Homo sapiens GLOD4 (Glyoxalase domain-containing protein 4) (entries 1 to 286 of 1147)

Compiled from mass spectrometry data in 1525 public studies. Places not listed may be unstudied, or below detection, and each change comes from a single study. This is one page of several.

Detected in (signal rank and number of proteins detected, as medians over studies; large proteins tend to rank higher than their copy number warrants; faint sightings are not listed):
* KM12SM cells | rank 200 of 6700 (1 study)
* KM12C cells | rank 210 of 6800 (1 study)
* mammary xenograft tumor (Homo sapiens with Mus musculus) | rank 250 of 8100 (1 study)
* urothelial cells (Homo sapiens with BK polyomavirus) | rank 280 of 7500 (1 study)
* CD4+CCR6+ T cells | rank 230 of 5000 (1 study)
* embryoid bodies | rank 300 of 7200 (1 study)
* iPSC-derived neuronal cells | rank 310 of 7600 (1 study)
* differentiated neural progenitor cells | rank 270 of 5900 (1 study)
* urothelial cells | rank 320 of 7500 (1 study)
* pancreatic neuroendocrine neoplasm | rank 310 of 7000 (1 study)
* induced neurons | rank 290 of 5900 (5 studies, 220 to 630)
* medulloblastoma | rank 340 of 7700 (2 studies)
* medulloblastoma tumor | rank 350 of 8300 (1 study)
* iPSC-derived midbrain dopaminergic neurons | rank 320 of 6800 (2 studies, 320 to 330)
* anterior lens capsule | rank 300 of 5500 (1 study)
* naive T cells | rank 290 of 5400 (1 study)
* RC-K8 cells | rank 360 of 7800 (1 study)
* synovial membrane | rank 350 of 7000 (1 study)
* skin-derived mast cells | rank 270 of 4100 (1 study)
* renal proximal tubular epithelial cells (Homo sapiens with BK polyomavirus) | rank 360 of 7500 (1 study)
* retinal pigment epithelium | rank 360 of 7100 (1 study)
* mobilized peripheral blood CD34+ cells | rank 390 of 8300 (1 study)
* luminal progenitor cells | rank 330 of 5800 (1 study)
* CD34+ hematopoietic stem/progenitor cells | rank 360 of 7000 (1 study)
* Flp-In 293 cells | rank 380 of 7700 (1 study)
* VCaP cells | rank 360 of 6300 (2 studies, 250 to 460)
* SNU-C5 cells (Homo sapiens with Escherichia coli) | rank 430 of 9100 (1 study)
* SNU-C5 cells | rank 400 of 8000 (1 study)
* CD3+ T cells | rank 250 of 3100 (1 study)
* iPSC-derived midbrain progenitor cells | rank 380 of 6700 (1 study)
* chronic lymphocytic leukemia cells | rank 290 of 3800 (3 studies, 190 to 300)
* mesangial cells | rank 380 of 6800 (1 study)
* skin mast cells | rank 250 of 2900 (1 study)
* conventional CD4+ T cells | rank 250 of 3000 (1 study)
* adipose tissue mast cells | rank 260 of 3000 (1 study)
* tear fluid | rank 230 of 2400 (7 studies, 100 to 260)
* SET-2 cells | rank 360 of 5900 (1 study)
* regulatory T cells | rank 260 of 3100 (1 study)
* renal proximal tubular epithelial cells | rank 420 of 7500 (1 study)
* LM2 cells | rank 410 of 7400 (1 study)
* neurons | rank 370 of 5800 (1 study)
* thyroid gland | rank 310 of 4000 (3 studies, 190 to 840)
* nasal epithelium ALI culture | rank 320 of 4300 (1 study)
* double-positive cells | rank 370 of 5800 (1 study)
* HEK293 Flp-In cells | rank 450 of 8400 (1 study)
* EOL-1 cells | rank 380 of 5900 (1 study)
* LS180 cells | rank 520 of 11000 (1 study)
* pancreatic duct-like organoids | rank 360 of 5200 (2 studies, 320 to 400)
* ocular surface | rank 200 of 1600 (1 study)
* motor cortex | rank 280 of 3000 (1 study)
* GP2d cells | rank 410 of 6200 (1 study)
* memory T cells | rank 390 of 5500 (1 study)
* dermal interstitial fluid | rank 190 of 1300 (1 study)
* leukemic stem/progenitor cells | rank 460 of 7800 (1 study)
* H441 cells | rank 460 of 7600 (3 studies, 440 to 1800)
* iPSC-derived dopaminergic neurons | rank 500 of 8800 (1 study)
* nasal epithelium ALI culture (Homo sapiens with Severe acute respiratory syndrome coronavirus 2) | rank 360 of 4300 (1 study)
* NB1 cells | rank 510 of 8300 (2 studies, 360 to 650)
* jejunal enterocytes | rank 440 of 6200 (1 study)
* prostate | rank 280 of 2500 (4 studies, 180 to 960)
* low-grade serous ovarian carcinoma cell lines | rank 410 of 5500 (1 study)
* articular chondrocytes | rank 480 of 7200 (1 study)
* lymphoma cell lines | rank 540 of 9100 (1 study)
* red blood cells | rank 140 of 620 (6 studies, 100 to 160)
* HFFF-TERT fibroblasts | rank 480 of 6900 (2 studies, 300 to 650)
* upper respiratory tract swabs (Homo sapiens with Severe acute respiratory syndrome coronavirus 2) | rank 210 of 1200 (1 study)
* MOLT-4 cells | rank 450 of 5600 (2 studies, 410 to 490)
* trophectoderm-like cells | rank 560 of 8600 (1 study)
* HFFF-TERT fibroblasts (Homo sapiens with Vaccinia virus) | rank 510 of 6900 (2 studies, 310 to 710)
* brain organoids (Homo sapiens with Oropouche virus) | rank 440 of 5200 (1 study)
* cancer cell lines | rank 510 of 6900 (2 studies, 380 to 640)
* HaCaT cells (Homo sapiens with Human alphaherpesvirus 1) | rank 460 of 5800 (1 study)
* COR-L24 cells | rank 570 of 8500 (1 study)
* kidney endothelial cells | rank 570 of 8500 (1 study)
* H1299 cells | rank 540 of 7300 (3 studies, 480 to 1200)
* air-liquid interface bronchial epithelial cultures (Homo sapiens with Rhinovirus C) | rank 280 of 1900 (1 study)
* lung endothelial cells | rank 580 of 8500 (1 study)
* cardiac endothelial cells | rank 580 of 8400 (1 study)
* OCI-AML2 cells | rank 500 of 6100 (1 study)
* cervical squamous cell carcinoma cells | rank 510 of 6300 (1 study)
* neural stem cells | rank 590 of 8400 (2 studies, 200 to 980)
* meningioma | rank 300 of 2100 (1 study)
* cartilage chondrocytes | rank 360 of 3100 (1 study)
* cortical organoids | rank 450 of 4800 (5 studies, 310 to 610)
* differentiated neurons | rank 370 of 3200 (1 study)
* GSC456 glioblastoma stem cells | rank 550 of 7000 (1 study)
* tumor | rank 520 of 6200 (1 study)
* NALM-6 cells | rank 590 of 8100 (1 study)
* nasal secretions | rank 250 of 1400 (1 study)
* BT-474 cells | rank 500 of 5800 (4 studies, 280 to 750)
* LGG275 astrocytoma cells | rank 480 of 5300 (1 study)
* intestinal organoid monolayers (Homo sapiens with microbial community) | rank 530 of 6300 (1 study)
* kidney cortex | rank 370 of 3100 (3 studies, 210 to 780)
* iPSC-derived cortical neurons | rank 500 of 5500 (2 studies, 400 to 600)
* adrenal gland | rank 540 of 6300 (3 studies, 490 to 790)
* dermal microvascular endothelial cells | rank 550 of 6700 (2 studies, 460 to 640)
* iPSC-derived neural cells | rank 620 of 8300 (1 study)
* iPSC-derived astrocytes (Homo sapiens with JC polyomavirus) | rank 590 of 7600 (1 study)
* neural progenitor cells | rank 520 of 5700 (5 studies, 430 to 750)
* skin tumor | rank 410 of 3500 (2 studies, 280 to 540)
* blood outgrowth endothelial cells | rank 630 of 8300 (1 study)
* HFFF2 cells (Homo sapiens with Human betaherpesvirus 5) | rank 570 of 6800 (1 study)
* dorsolateral prefrontal cortex | rank 370 of 2800 (1 study)
* SD-1 cells | rank 520 of 5700 (1 study)
* MV4-11 cells | rank 560 of 6700 (5 studies, 510 to 1300)
* skin organoid epidermis | rank 580 of 7100 (1 study)
* microglia | rank 590 of 7200 (1 study)
* fibroblasts (Homo sapiens with human cytomegalovirus) | rank 560 of 6600 (1 study)
* AML cells | rank 540 of 6000 (3 studies, 540 to 1100)
* reticulocytes | rank 240 of 1200 (1 study)
* LX-2 cells | rank 590 of 7300 (2 studies, 460 to 730)
* peripheral blood mononuclear cells | rank 540 of 5900 (5 studies, 180 to 920)
* iPSC-derived retinal pigment epithelium | rank 600 of 7600 (1 study)
* imBMEP-A cells | rank 420 of 3500 (1 study)
* colon goblet cells | rank 580 of 6800 (1 study)
* prostate cancer organoids | rank 590 of 7100 (1 study)
* fibroblasts (Homo sapiens with Murine respirovirus) | rank 600 of 7300 (1 study)
* endothelial colony forming cells | rank 640 of 8300 (1 study)
* OCI-Ly1 cells | rank 630 of 7900 (1 study)
* SW480 cells | rank 570 of 6500 (9 studies, middle half 430 to 670)
* uterine fluid | rank 350 of 2400 (1 study)
* U1 cells (Homo sapiens with Human immunodeficiency virus 1) | rank 570 of 6400 (1 study)
* RERF-LC-KJ cells | rank 400 of 3300 (1 study)
* iPSC-derived neurons | rank 580 of 6800 (6 studies, 350 to 1600)
* liver endothelial cells | rank 650 of 8400 (1 study)
* UT-7 cells | rank 540 of 5900 (1 study)
* MAST109 cells | rank 670 of 8700 (1 study)
* MEL202 R625G-DEG cells | rank 640 of 7900 (1 study)
* umbilical cord blood | rank 340 of 2200 (1 study)
* RS4;11 cells | rank 550 of 5800 (1 study)
* hippocampus | rank 460 of 4100 (4 studies, 350 to 900)
* brain endothelial cells | rank 670 of 8500 (1 study)
* OMM2.5 cells | rank 420 of 3400 (1 study)
* DAOY cells | rank 560 of 5900 (2 studies, 320 to 800)
* meninges | rank 360 of 2400 (1 study)
* 293T cells (Homo sapiens with Severe acute respiratory syndrome coronavirus 2) | rank 640 of 7600 (1 study)
* teratoma | rank 430 of 3400 (1 study)
* adrenal medulla | rank 370 of 2400 (1 study)
* jejunal mucosa | rank 600 of 6400 (1 study)
* ABC-1 cells | rank 430 of 3300 (1 study)
* NCI-H660 cells | rank 730 of 9500 (1 study)
* Jurkat cells | rank 560 of 5600 (19 studies, middle half 370 to 640)
* stem cell-derived islets | rank 520 of 4700 (1 study)
* B cells | rank 400 of 2900 (3 studies, 190 to 430)
* neural stem cell spheroids | rank 390 of 2600 (1 study)
* SIG-M5 cells | rank 580 of 5800 (1 study)
* 1321N1 cells | rank 790 of 11000 (1 study)
* MKL-1 cells (Homo sapiens with Merkel cell polyomavirus) | rank 480 of 3900 (1 study)
* lymph node perfusate | rank 290 of 1500 (1 study)
* colorectal adenoma | rank 550 of 5200 (2 studies, 520 to 580)
* AML blasts | rank 580 of 5800 (2 studies, 300 to 860)
* blood | rank 240 of 950 (3 studies, 170 to 420)
* HFFF-TERT fibroblasts (Homo sapiens with Human betaherpesvirus 5) | rank 650 of 7000 (2 studies, 260 to 1000)
* cortical plate | rank 390 of 2600 (1 study)
* induced regulatory T cells | rank 460 of 3500 (1 study)
* MCF7 and T47D cells | rank 670 of 7400 (1 study)
* A2780 cells | rank 610 of 6100 (4 studies, 360 to 730)
* testis | rank 490 of 3900 (2 studies, 320 to 660)
* A549 cells (Homo sapiens with Influenza A virus) | rank 660 of 7100 (4 studies, 540 to 1600)
* PL-21 cells | rank 600 of 5700 (1 study)
* CD4+ T cells | rank 570 of 5200 (4 studies, 420 to 2900)
* ventricular zone | rank 410 of 2600 (1 study)
* A549 cells | rank 630 of 6200 (31 studies, middle half 460 to 740)
* seminal vesicle | rank 340 of 1800 (1 study)
* endometrium | rank 510 of 4000 (1 study)
* OCI-AML5 cells | rank 620 of 5900 (1 study)
* A1847 cells | rank 540 of 4400 (1 study)
* neuroepithelial stem cells | rank 460 of 3200 (1 study)
* HUVEC-CS cells | rank 630 of 5900 (1 study)
* MOLM-13 cells | rank 620 of 5800 (3 studies, 480 to 720)
* A549 cells (Homo sapiens with Simian adenovirus Y25 with Severe acute respiratory syndrome coronavirus 2) | rank 650 of 6400 (1 study)
* kidney organoids | rank 510 of 3800 (2 studies, 360 to 660)
* choroid plexus organoids | rank 650 of 6300 (1 study)
* exocrine pancreas | rank 630 of 5800 (2 studies, 540 to 720)
* naive B cells | rank 470 of 3300 (2 studies, 440 to 510)
* BT-549 cells | rank 640 of 5900 (4 studies, 440 to 770)
* peripheral blood leukocytes | rank 530 of 4100 (1 study)
* Mono-Mac-6 cells | rank 640 of 6000 (1 study)
* hippocampal graft (Homo sapiens with Mus musculus) | rank 730 of 7600 (1 study)
* MRC-5 cells (Homo sapiens with Simian adenovirus Y25 with Severe acute respiratory syndrome coronavirus 2) | rank 650 of 5900 (1 study)
* colorectal cancer organoids | rank 580 of 4600 (4 studies, 370 to 870)
* prostate tumor orthograft (Homo sapiens with Mus musculus) | rank 460 of 3000 (1 study)
* BLM cells | rank 750 of 7700 (1 study)
* dentate gyrus | rank 600 of 4900 (1 study)
* bronchoalveolar lavage fluid | rank 370 of 1800 (5 studies, 170 to 840)
* HepAD38 cells | rank 570 of 4400 (1 study)
* anus | rank 430 of 2600 (1 study)
* MM6 cells | rank 660 of 5900 (1 study)
* Hep3B2.1-7 cells | rank 700 of 6600 (1 study)
* pancreatic islets | rank 590 of 4700 (3 studies, 390 to 620)
* VL-17A cells | rank 670 of 6100 (1 study)
* A549 cells (Homo sapiens with Influenza B virus) | rank 630 of 5300 (1 study)
* Ewing sarcoma xenograft tumors (Homo sapiens with Mus musculus) | rank 650 of 5600 (1 study)
* MFM223 and MDA-MB-231 cells | rank 720 of 6900 (1 study)
* BeWo b30 cells | rank 550 of 4000 (1 study)
* placenta barrier model | rank 730 of 7000 (1 study)
* OECM-1 cells | rank 710 of 6700 (1 study)
* mammary epithelial and breast cancer cell lines | rank 570 of 4300 (1 study)
* T24 cells | rank 480 of 3000 (3 studies, 300 to 1000)
* HGEK-16 gingival keratinocytes (Homo sapiens with Aggregatibacter aphrophilus) | rank 500 of 3300 (1 study)
* iPSC-derived microglia | rank 600 of 4800 (4 studies, 460 to 740)
* aortic endothelial cells | rank 680 of 6100 (2 studies, 650 to 720)
* CHME3 cells | rank 540 of 3800 (1 study)
* ovarian tumor | rank 750 of 7300 (3 studies, 710 to 860)
* olfactory bulb | rank 480 of 3000 (2 studies, 440 to 530)
* HFFF2 cells | rank 720 of 6700 (1 study)
* kidney tubulointerstitium | rank 720 of 6800 (1 study)
* SH-SY5Y cells | rank 740 of 7100 (15 studies, middle half 610 to 950)
* iPSC-derived macrophages | rank 590 of 4500 (4 studies, 310 to 1300)
* kidney tubular epithelial cells | rank 850 of 9200 (1 study)
* pancreas | rank 530 of 3600 (6 studies, 310 to 670)
* tear fluid and conjunctival cells | rank 290 of 1100 (1 study)
* OKF6/TERT1 cells | rank 570 of 4100 (1 study)
* U-87 MG cells | rank 760 of 7400 (3 studies, 640 to 850)
* ME-1 cells | rank 680 of 5800 (1 study)
* AsPC-1 cells | rank 570 of 4000 (3 studies, 560 to 660)
* Merkel cell carcinoma xenograft tumor (Homo sapiens with Mus musculus) | rank 930 of 11000 (1 study)
* TT cells | rank 820 of 8100 (1 study)
* HEK293T cells | rank 660 of 5300 (45 studies, middle half 580 to 900)
* KURAMOCHI cells | rank 650 of 5100 (1 study)
* ML-2 cells | rank 690 of 5800 (1 study)
* Caco-2 cells | rank 640 of 4900 (6 studies, 370 to 1500)
* Caco-2 cells (Homo sapiens with Severe acute respiratory syndrome coronavirus 2) | rank 650 of 5100 (4 studies, 430 to 750)
* cancer-associated fibroblasts | rank 750 of 6700 (2 studies, 590 to 900)
* LNCaP-abl cells | rank 400 of 1900 (1 study)
* temporal lobe | rank 560 of 3800 (1 study)
* infrarenal aorta | rank 440 of 2300 (1 study)
* HepG2 cells | rank 720 of 6000 (20 studies, middle half 550 to 1000)
* KCNR cells | rank 860 of 8700 (1 study)
* OCI-AML3 cells | rank 660 of 5100 (2 studies, 420 to 900)
* Mast97 cells | rank 870 of 8700 (1 study)
* PANC-1 and stellate cell co-culture | rank 440 of 2200 (1 study)
* SW620 cells | rank 660 of 5000 (6 studies, 300 to 880)
* pancreatic cancer cell lines | rank 550 of 3500 (1 study)
* OVCAR-8 cells | rank 720 of 6000 (3 studies, 490 to 730)
* LP-1 cells | rank 840 of 8100 (1 study)
* dermal lymphatic endothelial cells | rank 640 of 4600 (1 study)
* medial ganglionic eminence | rank 260 of 760 (1 study)
* HAP1 cells | rank 780 of 7000 (12 studies, middle half 560 to 870)
* HCC827 cells | rank 630 of 4500 (2 studies, 510 to 750)
* NCI-H1975 cells | rank 690 of 5500 (2 studies, 620 to 760)
* HEL92.1.7 cells | rank 720 of 5800 (1 study)
* kidney | rank 490 of 2700 (10 studies, middle half 450 to 630)
* colon cancer cells | rank 730 of 6100 (1 study)
* HT-29 cells | rank 810 of 7500 (5 studies, 420 to 1200)
* retina | rank 600 of 4100 (2 studies, 240 to 970)
* tonsil | rank 570 of 3600 (2 studies, 510 to 630)
* brainstem | rank 600 of 4000 (1 study)
* 293T cells | rank 700 of 5400 (2 studies, 660 to 730)
* MRC-5 cells | rank 650 of 4700 (2 studies, 590 to 710)
* tumor interstitial fluid | rank 350 of 1400 (2 studies, 190 to 510)
* hTERT RPE-1 cells | rank 800 of 7100 (3 studies, 790 to 950)
* T-ALL cells | rank 660 of 4800 (2 studies, 400 to 920)
* honeycomb cyst airway | rank 570 of 3500 (1 study)
* oral squamous cell carcinoma tissue | rank 400 of 1700 (1 study)
* frontal cortex | rank 570 of 3500 (6 studies, 350 to 870)
* AC16 cells | rank 780 of 6500 (2 studies, 670 to 880)
* bile | rank 440 of 2000 (2 studies, 330 to 540)
* Panc-1 cells | rank 720 of 5600 (8 studies, middle half 560 to 850)
* primary hepatocytes | rank 680 of 4900 (3 studies, 380 to 730)
* terminal ileum | rank 380 of 1500 (1 study)
* iPSC-derived myoblasts | rank 730 of 5700 (1 study)
* KM12 cells | rank 720 of 5500 (2 studies, 420 to 1000)
* synovial fibroblasts | rank 620 of 4100 (2 studies, 540 to 690)
* SUP-T1 cells | rank 500 of 2700 (2 studies, 490 to 520)
* lateral ganglionic eminence | rank 270 of 770 (1 study)
* lung | rank 560 of 3400 (9 studies, middle half 500 to 740)
* EBC-1 cells | rank 690 of 5000 (2 studies, 540 to 840)
* stratum corneum | rank 580 of 3500 (1 study)
* right atrium | rank 710 of 5200 (2 studies, 700 to 720)
* SW1463 cells | rank 910 of 8600 (1 study)
* Kasumi-1 cells | rank 700 of 5000 (2 studies, 540 to 860)
* OPM-2 cells | rank 890 of 8100 (1 study)
* glioblastoma | rank 590 of 3600 (7 studies, 400 to 1000)
* skin | rank 530 of 2900 (13 studies, middle half 480 to 590)
* thymus | rank 550 of 3100 (1 study)
* MNT-1 cells | rank 750 of 5800 (2 studies, 450 to 1100)
* KARPAS-45 cells | rank 570 of 3400 (1 study)
* enteroids | rank 790 of 6300 (1 study)
* liver metastasis | rank 830 of 7000 (1 study)
* P12-ICHIKAWA cells | rank 570 of 3300 (1 study)
* articular cartilage | rank 620 of 3800 (2 studies, 360 to 880)
* HFFF-TERT fibroblasts (Homo sapiens with human cytomegalovirus) | rank 760 of 5800 (1 study)
* OCI cells | rank 540 of 2900 (1 study)
* small airway | rank 510 of 2600 (1 study)
* HaCaT cells | rank 630 of 3900 (7 studies, 360 to 910)